Caenorhabditis elegans Catechol-O-MethylTransferase family (comt-5)

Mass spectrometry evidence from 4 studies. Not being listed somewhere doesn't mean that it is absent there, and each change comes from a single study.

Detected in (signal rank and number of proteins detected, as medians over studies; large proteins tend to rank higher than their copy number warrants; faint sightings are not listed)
• whole organism; #2900 of 4500 (1 study)
• young adult; #3500 of 5400 (1 study)

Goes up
• added Sip1 vs no added chaperone — soluble fraction of lysate from non-synchronized hsp-17 deletion Caenorhabditis elegans heated at 37 °C — 1.6x (n=4)
• adult day 12 vs adult day 2, both control RNAi — whole adult Caenorhabditis elegans worms fed E. coli HT115 — 2.4x (n=5)

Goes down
• tif-1A RNAi vs control RNAi at adult day 12 — whole adult Caenorhabditis elegans worms fed E. coli HT115 — 1.5x (n=5)